Title: Macaca fascicularis Neurofascin (NFASC) [A0A2K5VEB4]

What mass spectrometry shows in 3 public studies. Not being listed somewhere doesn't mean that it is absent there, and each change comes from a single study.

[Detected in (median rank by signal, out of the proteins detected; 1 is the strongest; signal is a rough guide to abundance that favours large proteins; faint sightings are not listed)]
- cerebral cortex  rank 140 of 5300 (1 study)
- spinal cord  rank 170 of 5200 (1 study)
- cerebrospinal fluid  rank 320 of 640 (1 study)

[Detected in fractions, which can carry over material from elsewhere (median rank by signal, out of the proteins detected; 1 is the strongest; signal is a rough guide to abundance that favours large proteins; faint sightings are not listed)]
- cerebral cortex, synaptosomes  rank 160 of 7900 (1 study)